== LSM8 (U6 snRNA-associated Sm-like protein LSm8), Oryza sativa ==

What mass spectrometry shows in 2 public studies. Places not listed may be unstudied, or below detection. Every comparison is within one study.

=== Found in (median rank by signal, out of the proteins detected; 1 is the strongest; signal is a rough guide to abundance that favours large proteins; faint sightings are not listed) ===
* shoot (Oryza sativa with Rhizoctonia solani) — no. 2000 of 4300 (1 study)
* shoot — no. 2200 of 4300 (1 study)
* seed — no. 2800 of 6000 (1 study)

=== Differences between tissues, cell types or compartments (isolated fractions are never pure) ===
* Oryza sativa | seed vs leaf | 4.3-fold higher (n=3)